**Pseudomonas putida cycA D-alanine, beta-alanine, D-serine, glycine permease**

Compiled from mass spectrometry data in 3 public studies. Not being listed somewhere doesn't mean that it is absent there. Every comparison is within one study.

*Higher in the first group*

Pseudomonas putida KT2440 cells | 50 uM PQQ vs DMSO, start-phase culture | 1.6x (n=4)

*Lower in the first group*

Pseudomonas putida KT2440 strain HGL0638 cultured in M9 glucose medium | isoprenol vs no isoprenol | 4.4x (n=3)
Pseudomonas putida KT2440 engineered strain 2595 | 24 h vs 8 h in deepwell plates | quantified only in deepwell 8 h (n=3)